**G3BP2, G3BP stress granule assembly factor 2 in Bos taurus**

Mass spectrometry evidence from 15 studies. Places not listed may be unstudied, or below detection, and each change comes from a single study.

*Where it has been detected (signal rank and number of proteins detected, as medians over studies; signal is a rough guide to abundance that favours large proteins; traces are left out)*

* myoblasts: no. 750 of 4800 (1 study)
* granulosa cells: no. 770 of 4100 (1 study)
* testis: no. 1000 of 4400 (1 study)
* oocytes: no. 460 of 840 (1 study)
* arcuate nucleus: no. 1300 of 4300 (1 study)
* 4-6 cell embryo: no. 860 of 1600 (1 study)
* anterior pituitary: no. 1300 of 3800 (1 study)
* endometrial epithelial cells: no. 960 of 1700 (1 study)
* cumulus cells: no. 1200 of 2100 (1 study)
* corpus luteum: no. 1100 of 1700 (1 study)
* blastocyst: no. 1600 of 2300 (1 study)
* kidney: no. 2700 of 5200 (1 study)
* rumen epithelium: no. 2100 of 3000 (1 study)

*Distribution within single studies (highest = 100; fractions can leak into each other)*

* endometrium decellularized extracellular matrix 100, oviduct decellularized extracellular matrix 90, ovarian cortex decellularized extracellular matrix 39, ovarian medulla decellularized extracellular matrix 34

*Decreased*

* conventional differentiation medium vs undifferentiated myoblasts in myoblast medium [primary bovine myoblast lines derived from skeletal muscle and expanded in culture]: 1.5× (n=2)

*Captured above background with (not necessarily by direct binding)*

* anti-alpha4s pull-down vs OX8 control antibody pull-down [immunoprecipitates from bovine testis]: 3.6× (n=4)